**Homo sapiens B3KMC9 (5'-3' exoribonuclease)**

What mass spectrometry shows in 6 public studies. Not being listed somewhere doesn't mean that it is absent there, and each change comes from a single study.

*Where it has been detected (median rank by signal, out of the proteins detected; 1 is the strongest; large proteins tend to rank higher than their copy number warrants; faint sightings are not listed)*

- T2 cells: #380 of 4700 (1 study)
- hTERT-BJ-5ta fibroblasts: #920 of 2300 (1 study)
- gingival fibroblasts (Homo sapiens with Human alphaherpesvirus 1): #2000 of 5200 (1 study)
- coronary artery smooth muscle cells: #2100 of 3600 (2 studies, 2000 to 2100)
- craniopharyngioma: #2600 of 5300 (1 study)